# Mycobacterium tuberculosis nrdF2 – Ribonucleoside-diphosphate reductase subunit beta nrdF2

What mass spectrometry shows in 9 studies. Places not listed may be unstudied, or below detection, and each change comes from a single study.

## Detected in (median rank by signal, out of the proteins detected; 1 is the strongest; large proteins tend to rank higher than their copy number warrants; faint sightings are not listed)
cultured cells	#700 of 2000 (9 studies, middle half 480 to 920)

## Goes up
corramycin (0.125x MIC, 5 d) vs DMSO [Mycobacterium tuberculosis H37Ra cells grown in 7H9 medium with OADC]: 1.8× (n=4)

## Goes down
DETA/NO (20 h) vs untreated [Mycobacterium tuberculosis H37Rv cultured in Middlebrook 7H9 broth]: 2.5× (n=3)
acid stress pH 4.5 vs pH 6.5 [cell lysate of Mycobacterium tuberculosis clinical isolate S169 cultures]: 2.3× (n=3)
streptomycin and telaprevir vs streptomycin alone [cell pellets of Mycobacterium tuberculosis cultures]: 1.7× (n=3)